## thrC3 – threonine synthase, Haloferax volcanii

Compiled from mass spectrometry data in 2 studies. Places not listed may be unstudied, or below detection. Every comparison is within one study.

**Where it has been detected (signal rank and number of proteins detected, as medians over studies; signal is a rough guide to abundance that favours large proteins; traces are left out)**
- cultured cells [rank 210 of 2200 (1 study)]

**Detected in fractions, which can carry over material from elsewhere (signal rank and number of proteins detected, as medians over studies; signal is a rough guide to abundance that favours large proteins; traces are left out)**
- cultured cells, soluble fraction [rank 260 of 2200 (1 study)]
- cultured cells, membranes [rank 550 of 2200 (1 study)]